== PBANKA_0833600 (importin alpha re-exporter, putative) in Plasmodium berghei ==

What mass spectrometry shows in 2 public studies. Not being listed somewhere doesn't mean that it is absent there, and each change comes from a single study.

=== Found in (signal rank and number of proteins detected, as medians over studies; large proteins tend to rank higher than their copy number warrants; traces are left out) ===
- zygotes [#400 of 1200 (1 study)]

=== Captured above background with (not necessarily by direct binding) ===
- anti-RFP pull-downs from Plasmodium berghei ANKA gametocytes | mCherry-PP1c pull-down vs wild-type control pull-down | 2.4× (n=5)
- anti-RFP pull-downs from Plasmodium berghei ANKA schizonts | mCherry-PP1c pull-down vs wild-type control pull-down | 2× (n=5)